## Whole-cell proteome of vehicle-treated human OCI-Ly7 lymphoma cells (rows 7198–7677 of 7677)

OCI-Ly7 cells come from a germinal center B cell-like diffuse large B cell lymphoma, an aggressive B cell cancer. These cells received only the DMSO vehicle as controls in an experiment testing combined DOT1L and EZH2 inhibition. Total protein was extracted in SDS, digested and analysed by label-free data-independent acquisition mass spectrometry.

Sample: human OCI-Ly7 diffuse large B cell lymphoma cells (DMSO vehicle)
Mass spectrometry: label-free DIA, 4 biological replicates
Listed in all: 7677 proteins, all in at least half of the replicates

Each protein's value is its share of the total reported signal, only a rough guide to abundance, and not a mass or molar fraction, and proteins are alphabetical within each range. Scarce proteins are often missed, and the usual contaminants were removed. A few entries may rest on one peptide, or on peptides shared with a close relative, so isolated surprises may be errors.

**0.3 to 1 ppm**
Acyl-CoA dehydrogenase family member 11 (ACAD11)
Actin-related protein 3B (ACTR3B)
Activin receptor type-1B (ACVR1B)
Disintegrin and metalloproteinase domain-containing protein 28 (ADAM28)
AF4/FMR2 family member 1 (AFF1)
AF4/FMR2 family member 2 (AFF2)
Probable RNA/DNA demethylase ALKBH6 (ALKBH6)
AP-3 complex subunit mu-2 (AP3M2)
Amyloid-beta A4 precursor protein-binding family A member 3 (APBA3)
Apolipoprotein B receptor (APOBR)
Armadillo repeat-containing protein 5 (ARMC5)
Phospholipid-transporting ATPase IH (ATP11A)
ATP synthase peripheral stalk subunit F6, mitochondrial (ATP5PF)
Queuosine-tRNA galactosyltransferase (B3GNTL1)
Beta-1,4-galactosyltransferase 5 (B4GALT5/B4GALT6)
Beta-1,4-galactosyltransferase 6 (B4GALT6)
BEN domain-containing protein 4 (BEND4)
Bone morphogenetic protein 7 (BMP7)
Bone morphogenetic protein receptor type-2 (BMPR2)
Bromodomain and WD repeat-containing protein 3 (BRWD3)
BTB/POZ domain-containing protein 1 (BTBD1)
BTB/POZ domain-containing protein 10 (BTBD10)
Protein C1orf43 (C1orf43)
Cathelicidin antimicrobial peptide (CAMP)
Chromobox protein homolog 6 (CBX6)
Coiled-coil domain-containing protein 126 (CCDC126)
Coiled-coil domain-containing protein 28B (CCDC28B)
Coiled-coil domain-containing protein 71 (CCDC71)
G1/S-specific cyclin-E2 (CCNE2)
Cyclin-Q (CCNQ)
CD82 antigen (CD82)
CDC42 small effector protein 2 (CDC42SE2)
Cyclin-dependent kinase 18 (CDK18)
Centrosomal protein of 164 kDa (CEP164)
Centrosomal protein of 68 kDa (CEP68)
Centrosomal protein of 95 kDa (CEP95)
Chondroitin sulfate glucuronyltransferase (CHPF2)
Carbohydrate sulfotransferase 11 (CHST11)
Dual specificity protein kinase CLK4 (CLK4)
COMM domain-containing protein 6 (COMMD6)
Centrosomal P4.1-associated protein (CPAP)
Carboxypeptidase N catalytic chain (CPN1)
Casein kinase I isoform gamma-3 (CSNK1G3)
Cytohesin-interacting protein (CYTIP)
DALR anticodon-binding domain-containing protein 3 (DALRD3)
DDB1- and CUL4-associated factor 6 (DCAF6)
DnaJ homolog subfamily C member 25 (DNAJC25)
Docking protein 1 (DOK1)
Zinc finger protein neuro-d4 (DPF1)
tRNA-uridine aminocarboxypropyltransferase 2 (DTWD2)
Dual specificity tyrosine-phosphorylation-regulated kinase 2 (DYRK2)
Transcription factor E2F6 (E2F6)
EEIG family member 2 (EEIG2)
Zinc phosphodiesterase ELAC protein 1 (ELAC1)
Structure-specific endonuclease subunit EME1 (EME1)
Ectonucleotide pyrophosphatase/phosphodiesterase family member 3 (ENPP3)
Histone-lysine N-methyltransferase EZH1 (EZH1)
Protein FAM98C (FAM98C)
F-box/WD repeat-containing protein 5 (FBXW5)
Low affinity immunoglobulin epsilon Fc receptor (FCER2)
Tyrosine-protein kinase Fgr (FGR)
FYN-binding protein 1 (FYB1)
Non-lysosomal glucosylceramidase (GBA2)
Glucose-fructose oxidoreductase domain-containing protein 2 (GFOD2)
Glycine N-acyltransferase-like protein 2 (GLYATL2)
Protein Aster-A (GRAMD1A)
Glutamate receptor ionotropic, kainate 3 (GRIK3)
General transcription factor II-I repeat domain-containing protein 1 (GTF2IRD1)
Homeobox protein Hox-C6 (HOXC6)
DNA-binding protein inhibitor ID-3 (ID3)
Interferon-induced transmembrane protein 2 (IFITM2/IFITM1/IFITM3)
Intraflagellar transport protein 140 homolog (IFT140)
Insulin-like growth factor 1 receptor (IGF1R)
Interleukin-21 receptor (IL21R)
Bifunctional peptidase and (3S)-lysyl hydroxylase JMJD7 (JMJD7)
BTB/POZ domain-containing protein KCTD2 (KCTD2)
E3 SUMO-protein ligase KIAA1586 (KIAA1586)
Kinesin-like protein KIF21A (KIF21A/KIF21B/KIF27)
Kelch-like protein 14 (KLHL14)
Kelch-like protein 15 (KLHL15)
Importin subunit alpha-6 (KPNA5)
Trans-3-hydroxy-L-proline dehydratase (L3HYPDH)
Low-density lipoprotein receptor-related protein 4 (LRP4)
U7 snRNA-associated Sm-like protein LSm10 (LSM10)
LysM and putative peptidoglycan-binding domain-containing protein 1 (LYSMD1)
N6-Methyl-AMP deaminase (MAPDA)
Mitogen-activated protein kinase 13 (MAPK13/MAPK12)
NADP-dependent malic enzyme, mitochondrial (ME3)
Mediator of RNA polymerase II transcription subunit 29 (MED29)
RNA-binding protein MEX3B (MEX3B)
Hippocampus abundant transcript 1 protein (MFSD14A)
Protein AF-17 (MLLT6)
Macrophage-expressed gene 1 protein (MPEG1)
Myotubularin-related protein 10 (MTMR10)
Structure-specific endonuclease subunit MUS81 (MUS81)
Transcriptional activator Myb (MYB)
Neuroepithelial cell-transforming gene 1 protein (NET1)
Oxysterols receptor LXR-beta (NR1H2/NR1H3)
tRNA (cytosine(34)-C(5))-methyltransferase, mitochondrial (NSUN3)
Phosphofurin acidic cluster sorting protein 2 (PACS2)
Partitioning defective 6 homolog alpha (PARD6A)
[Pyruvate dehydrogenase [acetyl-transferring]]-phosphatase 2, mitochondrial (PDP2)
E3 ubiquitin-protein ligase PDZRN3 (PDZRN3)
Peroxisome biogenesis factor 10 (PEX10)
Pleckstrin homology domain-containing family M member 1 (PLEKHM1)
Putative postmeiotic segregation increased 2-like protein 11 (PMS2P11)
Proline-rich nuclear receptor coactivator 2 (PNRC2)
DNA polymerase theta (POLQ)
Inositol hexakisphosphate and diphosphoinositol-pentakisphosphate kinase 1 (PPIP5K1)
Protein phosphatase 1D (PPM1D)
Protein phosphatase 1 regulatory subunit 3E (PPP1R3E)
Protein phosphatase 1 regulatory subunit 3F (PPP1R3F)
Serine/threonine-protein phosphatase 2A 56 kDa regulatory subunit beta isoform (PPP2R5B)
Peroxisome proliferator-activated receptor gamma coactivator-related protein 1 (PPRC1)
Protein kinase C zeta type (PRKCZ)
R3H domain-containing protein 2 (R3HDM2)
Ran-binding protein 6 (RANBP6)
Rap guanine nucleotide exchange factor 5 (RAPGEF5)
Ras guanyl-releasing protein 3 (RASGRP3)
Ras association domain-containing protein 3 (RASSF3)
Ribokinase (RBKS)
RAB6A-GEF complex partner protein 2 (RGP1)
Rho-related GTP-binding protein RhoQ (RHOQ)
Guanine nucleotide exchange factor subunit RIC1 (RIC1)
RBPJ-interacting and tubulin-associated protein 1 (RITA1)
Sodium channel modifier 1 (SCNM1)
L-selectin (SELL)
Sentrin-specific protease 8 (SENP8)
Pigment epithelium-derived factor (SERPINF1)
Signal-induced proliferation-associated 1-like protein 1 (SIPA1L1)
Signal-induced proliferation-associated 1-like protein 3 (SIPA1L3)
Monocarboxylate transporter 4 (SLC16A3)
Mitochondrial glycine transporter (SLC25A38)
Mitochondrial nicotinamide adenine dinucleotide transporter SLC25A52 (SLC25A52)
Solute carrier family 41 member 3 (SLC41A3)
Sphingomyelin phosphodiesterase (SMPD1)
E3 ubiquitin-protein ligase SMURF1 (SMURF1)
E3 ubiquitin-protein ligase SMURF2 (SMURF2)
SNF-related serine/threonine-protein kinase (SNRK)
Sorting nexin-18 (SNX18)
Sorting nexin-19 (SNX19)
Sorting nexin-22 (SNX22)
StAR-related lipid transfer protein 4 (STARD4)
CST complex subunit STN1 (STN1)
Transcription initiation protein SPT3 homolog (SUPT3H)
Sushi domain-containing protein 3 (SUSD3)
Synaptogyrin-1 (SYNGR1)
TGF-beta-activated kinase 1 and MAP3K7-binding protein 3 (TAB3)
TRPM8 channel-associated factor 2 (TCAF2)
Transcription factor 19 (TCF19)
Telomerase protein component 1 (TEP1)
Transmembrane protein 62 (TMEM62)
Transmembrane and ubiquitin-like domain-containing protein 2 (TMUB2)
E3 ubiquitin-protein ligase TRIM23 (TRIM23)
Testis-specific Y-encoded-like protein 2 (TSPYL2)
Tetratricopeptide repeat protein 21B (TTC21B)
Tubby-related protein 3 (TULP3)
UL16-binding protein 2 (ULBP2)
Protein unc-119 homolog A (UNC119)
Ubiquinol-cytochrome-c reductase complex assembly factor 3 (UQCC3)
Actin nucleation-promoting factor WASL (WASL)
Winged helix repair factor 1 (WHR1)
rRNA N(6)-adenosine-methyltransferase ZCCHC4 (ZCCHC4)
Zinc fingers and homeoboxes protein 1 (ZHX1)
Zinc finger protein 263 (ZNF263)
Zinc finger protein 511 (ZNF511)
Zinc finger protein 580 (ZNF580)
Zinc finger protein 888 (ZNF888/ZNF28/ZNF468)

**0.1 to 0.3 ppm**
ATP-binding cassette sub-family D member 1 (ABCD1)
Acetyl-CoA carboxylase 2 (ACACB)
Acyl-coenzyme A synthetase ACSM3, mitochondrial (ACSM3)
Adiponectin receptor protein 1 (ADIPOR1)
Apoptosis-enhancing nuclease (AEN)
AFG1-like ATPase (AFG1L)
Alpha-protein kinase 1 (ALPK1)
Protein angel homolog 1 (ANGEL1)
Ankyrin repeat and IBR domain-containing protein 1 (ANKIB1)
Annexin A1 (ANXA1)
Gamma-secretase subunit APH-1A (APH1A)
Rho GTPase-activating protein 5 (ARHGAP5)
Rho guanine nucleotide exchange factor 3 (ARHGEF3)
ADP-ribosylation factor-like protein 16 (ARL16)
ADP-ribosylation factor-like protein 17 (ARL17A)
Ankyrin repeat and SOCS box protein 7 (ASB7)
Atrophin-1 (ATN1)
Polyamine-transporting ATPase 13A2 (ATP13A2)
Transcription regulator protein BACH1 (BACH1)
BCLAF1 and THRAP3 family member 3 (BCLAF3)
Transcription factor TFIIIB component B'' homolog (BDP1)
Bromodomain and PHD finger-containing protein 3 (BRPF3)
Bromodomain and WD repeat-containing protein 1 (BRWD1)
BTB/POZ domain-containing protein 9 (BTBD9)
Butyrophilin subfamily 3 member A2 (BTN3A2)
Uncharacterized protein C1orf198 (C1orf198)
Cyclin-F (CCNF)
T-complex protein 1 subunit zeta-2 (CCT6B)
Centrosomal protein of 290 kDa (CEP290)
Cholinephosphotransferase 1 (CHPT1)
Chondroitin sulfate synthase 1 (CHSY1)
Claudin-23 (CLDN23)
CCHC-type zinc finger nucleic acid binding protein (CNBP)
4-hydroxybenzoate polyprenyltransferase, mitochondrial (COQ2)
Protoheme IX farnesyltransferase, mitochondrial (COX10)
Complement receptor type 2 (CR2)
Protein cramped-like (CRAMP1)
Cyclic AMP-responsive element-binding protein 5 (CREB5)
Casein kinase I isoform gamma-2 (CSNK1G2/CSNK1G3)
Cullin-7 (CUL7)
Cytohesin-2 (CYTH2)
5' exonuclease Apollo (DCLRE1B)
DCN1-like protein 3 (DCUN1D3)
Epithelial discoidin domain-containing receptor 1 (DDR1)
Dehydrodolichyl diphosphate synthase complex subunit DHDDS (DHDDS)
Dehydrogenase/reductase SDR family member 2, mitochondrial (DHRS2)
Disco-interacting protein 2 homolog C (DIP2C)
Dual specificity protein phosphatase 3 (DUSP3)
Transcription factor E4F1 (E4F1)
EF-hand calcium-binding domain-containing protein 14 (EFCAB14)
Ephrin-B1 (EFNB1)
ETS domain-containing protein Elk-1 (ELK1)
Nucleoside diphosphate phosphatase ENTPD5 (ENTPD5)
Ecotropic viral integration site 5 protein homolog (EVI5)
Exocyst complex component 6B (EXOC6B)
Protein FAM117A (FAM117A)
Protein FAM161A (FAM161A)
Protein FAM219A (FAM219A)
Protein FAM83G (FAM83G)
Fanconi anemia group B protein (FANCB)
Fanconi anemia group E protein (FANCE)
FERM, ARHGEF and pleckstrin domain-containing protein 2 (FARP2)
F-box/LRR-repeat protein 20 (FBXL20)
F-box/LRR-repeat protein 3 (FBXL3)
F-box only protein 9 (FBXO9)
F-box/WD repeat-containing protein 8 (FBXW8)
FYVE, RhoGEF and PH domain-containing protein 6 (FGD6)
Bis(5'-adenosyl)-triphosphatase (FHIT)
Folliculin (FLCN)
Fucose-1-phosphate guanylyltransferase (FPGT)
G2/M phase-specific E3 ubiquitin-protein ligase (G2E3)
Polypeptide N-acetylgalactosaminyltransferase 10 (GALNT10)
Beta-1,3-galactosyl-O-glycosyl-glycoprotein beta-1,6-N-acetylglucosaminyltransferase (GCNT1)
Lysophospholipase D GDPD1 (GDPD1)
FAD-linked sulfhydryl oxidase ALR (GFER)
Glycoprotein integral membrane protein 1 (GINM1)
Gap junction gamma-1 protein (GJC1)
G kinase-anchoring protein 1 (GKAP1)
Glioma pathogenesis-related protein 1 (GLIPR1)
Guanine nucleotide-binding protein subunit beta-5 (GNB5)
G patch domain-containing protein 2-like (GPATCH2L)
G-protein-signaling modulator 2 (GPSM2)
G-protein-signaling modulator 3 (GPSM3)
Glutathione peroxidase 3 (GPX3)
Glutathione S-transferase Mu 2 (GSTM2)
Heparan-alpha-glucosaminide N-acetyltransferase (HGSNAT)
HMG domain-containing protein 3 (HMGXB3)
Interferon alpha-inducible protein 27-like protein 2 (IFI27L2)
Intraflagellar transport protein 81 homolog (IFT81)
Interleukin-12 receptor subunit beta-1 (IL12RB1)
Interleukin-17 receptor A (IL17RA)
Phosphatidylinositide phosphatase SAC2 (INPP5F)
Insulin gene enhancer protein ISL-2 (ISL2)
Josephin-1 (JOSD1)
Histone acetyltransferase KAT2B (KAT2B)
Small conductance calcium-activated potassium channel protein 1 (KCNN1)
BTB/POZ domain-containing protein KCTD1 (KCTD1/KCTD21)
Kelch-like protein 12 (KLHL12)
KICSTOR complex protein kaptin (KPTN)
Keratin, type I cytoskeletal 19 (KRT19/KRT13)
Keratin, type I cytoskeletal 20 (KRT20/KRT12)
Acyl-CoA:lysophosphatidylglycerol acyltransferase 1 (LPGAT1)
Glycoprotein endo-alpha-1,2-mannosidase-like protein (MANEAL)
E3 ubiquitin-protein ligase MARCHF7 (MARCHF7)
Membrane-bound transcription factor site-1 protease (MBTPS1)
Mucolipin-1 (MCOLN1)
Mediator of RNA polymerase II transcription subunit 10 (MED10)
Mediator of RNA polymerase II transcription subunit 13-like (MED13L)
Probable methyltransferase-like protein 25 (METTL25)
N(6)-adenine-specific methyltransferase METTL4 (METTL4)
Hippocampus abundant transcript-like protein 1 (MFSD14B)
Major facilitator superfamily domain-containing protein 8 (MFSD8)
Mitoguardin 2 (MIGA2)
MLX-interacting protein (MLXIP)
MOB kinase activator 1A (MOB1A)
Melanoregulin (MREG)
Large ribosomal subunit protein mL52 (MRPL52)
Myb/SANT-like DNA-binding domain-containing protein 4 (MSANTD4)
Myb/SANT-like DNA-binding domain-containing protein 7 (MSANTD7)
Phosphatidylinositol-3,5-bisphosphate 3-phosphatase MTMR3 (MTMR3)
NEDD4-binding protein 2-like 2 (N4BP2L2)
N-alpha-acetyltransferase 11 (NAA11)
Nuclear apoptosis-inducing factor 1 (NAIF1)
Alpha/beta-tubulin-N-acetyltransferase 9 (NAT9)
Nuclear distribution protein nudE-like 1 (NDEL1)
Enhancer of filamentation 1 (NEDD9)
Serine/threonine-protein kinase Nek2 (NEK2)
PAXIP1-associated glutamate-rich protein 1 (PAGR1)
Pantothenate kinase 1 (PANK1)
Pecanex-like protein 3 (PCNX3)
3',5'-cyclic-AMP phosphodiesterase 4A (PDE4A)
PDZ domain-containing RING finger protein 4 (PDZRN4)
Peroxisome biogenesis factor 2 (PEX2)
Post-GPI attachment to proteins factor 6 (PGAP6)
E3 SUMO-protein ligase PIAS2 (PIAS2)
Phosphoinositide-3-kinase-interacting protein 1 (PIK3IP1)
Phosphatidylinositol 4-phosphate 5-kinase type-1 beta (PIP5K1B)
Pleckstrin homology domain-containing family A member 1 (PLEKHA1)
Pleckstrin homology domain-containing family B member 1 (PLEKHB1)
Plexin-A1 (PLXNA1)
Phorbol-12-myristate-13-acetate-induced protein 1 (PMAIP1)
DNA polymerase lambda (POLL)
Putative beta-actin-like protein 3 (POTEKP)
Serine/threonine-protein phosphatase 2A regulatory subunit B'' subunit gamma (PPP2R3C)
Perforin-1 (PRF1)
5'-AMP-activated protein kinase subunit beta-2 (PRKAB2)
Serine/threonine-protein kinase D1 (PRKD1)
Prostamide/prostaglandin F synthase (PRXL2B)
Tyrosine-protein phosphatase non-receptor type 18 (PTPN18)
Uncharacterized protein FLJ45252 (Q6ZSR9)
Glutaminyl-peptide cyclotransferase (QPCT)
Ras-related protein Rab-12 (RAB12)
Putative ribosome-binding factor A, mitochondrial (RBFA)
RNA exonuclease 5 (REXO5)
Regulator of cell cycle RGCC (RGCC)
Ral guanine nucleotide dissociation stimulator-like 2 (RGL2)
Regulating synaptic membrane exocytosis protein 3 (RIMS3)
E3 ubiquitin-protein ligase RLIM (RLIM)
Radical S-adenosyl methionine domain-containing protein 1, mitochondrial (RSAD1)
RING finger and SPRY domain-containing protein 1 (RSPRY1)
Regulator of telomere elongation helicase 1 (RTEL1)
Serine hydrolase-like protein 2 (SERHL2)
Histone-lysine N-methyltransferase SETD1B (SETD1B)
Histone-lysine N-methyltransferase SETD5 (SETD5)
N-sulphoglucosamine sulphohydrolase (SGSH)
Src kinase-associated phosphoprotein 2 (SKAP2)
Sodium/hydrogen exchanger 9B2 (SLC9B2)
Solute carrier organic anion transporter family member 4A1 (SLCO4A1)
SMC5-SMC6 complex localization factor protein 1 (SLF1)
Small integral membrane protein 11 (SMIM11)
Small integral membrane protein 7 (SMIM7)
Sorting nexin-10 (SNX10)
Sorting nexin-13 (SNX13)
Transcription factor SOX-12 (SOX12)
Spermatogenesis-associated protein 33 (SPATA33)
Spindlin-2A (SPIN2A/SPIN2B)
Single-stranded DNA-binding protein 4 (SSBP4)
Alpha-N-acetyl-neuraminyl-2,3-beta-galactosyl-1,3-N-acetyl-galactosaminide alpha-2,6-sialyltransferase (ST6GALNAC4)
Stomatin-like protein 1 (STOML1)
Formylglycine-generating enzyme (SUMF1)
Tafazzin (TAFAZZIN)
TBC1 domain family member 8B (TBC1D8B)
TRPM8 channel-associated factor 1 (TCAF1)
Transcription elongation factor A protein 2 (TCEA2)
Tudor domain-containing protein 7 (TDRD7)
Tectonin beta-propeller repeat-containing protein 1 (TECPR1)
AP-4 complex accessory subunit Tepsin (TEPSIN)
Treslin (TICRR)
Transmembrane protein 120A (TMEM120A)
BOS complex subunit TMEM147 (TMEM147)
Transmembrane protein 168 (TMEM168)
Tumor necrosis factor receptor superfamily member 13B (TNFRSF13B)
E3 ubiquitin-protein ligase Topors (TOPORS)
Tubulin polyglutamylase complex subunit 2 (TPGS2)
Taperin (TPRN)
Tetraspanin-4 (TSPAN4)
UBX domain-containing protein 2A (UBXN2A)
UBX domain-containing protein 8 (UBXN8)
UBAP1-MVB12-associated (UMA)-domain containing protein 1 (UMAD1)
Up-regulator of cell proliferation (URGCP)
Vitamin K epoxide reductase complex subunit 1 (VKORC1)
von Willebrand factor A domain-containing protein 5A (VWA5A)
WD repeat-containing protein 25 (WDR25)
WASP homolog-associated protein with actin, membranes and microtubules (WHAMM/WHAMMP3)
Zinc finger and BTB domain-containing protein 39 (ZBTB39)
Palmitoyltransferase ZDHHC12 (ZDHHC12)
Palmitoyltransferase ZDHHC18 (ZDHHC18)
Zinc finger protein ZFPM1 (ZFPM1)
5'-3' DNA helicase ZGRF1 (ZGRF1)
Zinc finger matrin-type protein 5 (ZMAT5)
Zinc finger MYM-type protein 5 (ZMYM5)
Zinc finger MYM-type protein 6 (ZMYM6)
Zinc finger protein 219 (ZNF219)
Neurotrophin receptor-interacting factor homolog (ZNF274/ZNF808/ZNF554/…)
Zinc finger protein 407 (ZNF407)
Zinc finger protein 480 (ZNF480)
Zinc finger protein 808 (ZNF808)
Zinc finger and SCAN domain-containing protein 21 (ZSCAN21)
Zinc finger and SCAN domain-containing protein 26 (ZSCAN26)
Zinc finger and SCAN domain-containing protein 5A (ZSCAN5A)
Zinc finger SWIM domain-containing protein 1 (ZSWIM1)

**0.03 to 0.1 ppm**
Adenylate cyclase type 3 (ADCY3)
Apoptosis-resistant E3 ubiquitin protein ligase 1 (AREL1)
Rho GTPase-activating protein 21 (ARHGAP21)
Rho GTPase-activating protein 44 (ARHGAP44)
Uncharacterized protein C12orf60 (C12orf60)
Coiled-coil domain-containing protein 69 (CCDC69)
Centrosomal protein CEP57L1 (CEP57L1)
Carboxy-terminal domain RNA polymerase II polypeptide A small phosphatase 2 (CTDSP2)
Cullin-9 (CUL9/CUL7)
Dystrophia myotonica WD repeat-containing protein (DMWD)
tRNA-dihydrouridine(20a/20b) synthase [NAD(P)+]-like (DUS4L)
EP300-interacting inhibitor of differentiation 1 (EID1)
Oxaloacetate tautomerase FAHD2B, mitochondrial (FAHD2B)
Protein FAM222B (FAM222B)
F-box/LRR-repeat protein 17 (FBXL17)
Integral membrane protein GPR180 (GPR180)
Centriolar and ciliogenesis-associated protein HYLS1 (HYLS1)
DNA-binding protein inhibitor ID-2 (ID2)
Inositol-trisphosphate 3-kinase C (ITPKC)
Kelch-like protein 42 (KLHL42)
Ligand-dependent corepressor (LCOR)
Leucine-rich repeat neuronal protein 1 (LRRN1)
Methyl-CpG-binding domain protein 6 (MBD6)
Microfibril-associated glycoprotein 4 (MFAP4)
NADH-ubiquinone oxidoreductase chain 3 (MT-ND3)
Mdm2-binding protein (MTBP)
Neurobeachin-like protein 1 (NBEAL1)
Nck-associated protein 5-like (NCKAP5L)
E3 ubiquitin-protein ligase NEURL1 (NEURL1)
OTU domain-containing protein 3 (OTUD3)
OTU domain-containing protein 7B (OTUD7B/OTUD7A)
Partner and localizer of BRCA2 (PALB2)
Protocadherin beta-14 (PCDHB14/PCDHGB5/PCDHB2/…)
Pleckstrin homology-like domain family B member 3 (PHLDB3)
ATP-dependent DNA helicase PIF1 (PIF1)
Peroxisome proliferator-activated receptor delta (PPARD)
Apoptosis-stimulating of p53 protein 1 (PPP1R13B)
Protein kinase C epsilon type (PRKCE)
Proline and serine-rich protein 3 (PROSER3)
E3 ubiquitin-protein ligase RNF19B (RNF19B)
Serpin B8 (SERPINB8)
SH3 domain-binding protein 5-like (SH3BP5L)
Sialic acid-binding Ig-like lectin 10 (SIGLEC10)
DNA-dependent metalloprotease SPRTN (SPRTN)
Protein THEMIS2 (THEMIS2)
Tight junction protein ZO-3 (TJP3)
Transmembrane protein 143 (TMEM143)
Trinucleotide repeat-containing gene 18 protein (TNRC18)
Protein Tob2 (TOB2)
E3 ubiquitin-protein ligase TRIM68 (TRIM68)
TSC22 domain family protein 3 (TSC22D3)
Putative E3 ubiquitin-protein ligase UNKL (UNKL)
WAS/WASL-interacting protein family member 2 (WIPF2)
X-box-binding protein 1 (XBP1)
Zinc finger BED domain-containing protein 3 (ZBED3)
Zinc finger and BTB domain-containing protein 14 (ZBTB14)
AN1-type zinc finger protein 2B (ZFAND2B)
Zinc finger protein 395 (ZNF395)
Zinc finger protein 408 (ZNF408)
Zinc finger protein 410 (ZNF410)
Zinc finger protein 597 (ZNF597)
Zinc finger protein 696 (ZNF696)
Zinc finger protein 770 (ZNF770)
Zinc finger-containing ubiquitin peptidase 1 (ZUP1)

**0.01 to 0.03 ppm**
BLOC-1-related complex subunit 8 (BORCS8)
Protein C10 (C12orf57)
DNA cross-link repair 1A protein (DCLRE1A)
F-box/WD repeat-containing protein 7 (FBXW7)
Germ cell-less protein-like 1 (GMCL1)
Histone H1t (H1-6)
Putative nuclease HARBI1 (HARBI1)
Krueppel-like factor 12 (KLF12)
Kelch-like protein 20 (KLHL20)
E3 ubiquitin-protein ligase MIB2 (MIB2)
Mitochondrial dynamics protein MID49 (MIEF2)
Palladin (PALLD)
p53-induced death domain-containing protein 1 (PIDD1)
E3 ubiquitin-protein ligase Praja-1 (PJA1)
Protein salvador homolog 1 (SAV1)
Selenoprotein N (SELENON)
Proton-coupled amino acid transporter 1 (SLC36A1)
SLIT-ROBO Rho GTPase-activating protein 3 (SRGAP3)
Somatostatin receptor type 3 (SSTR3)
Sulfotransferase 1A2 (SULT1A2/SULT1A1)
TATA box-binding protein-associated factor RNA polymerase I subunit B (TAF1B)
Threonine aspartase 1 (TASP1)
Vacuolar protein sorting-associated protein 37D (VPS37D)
Zinc finger protein 688 (ZNF688)
Zinc finger protein ZXDC (ZXDC)

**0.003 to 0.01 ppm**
Zinc finger homeobox protein 3 (ZFHX3)
Zinc finger protein 16 (ZNF16)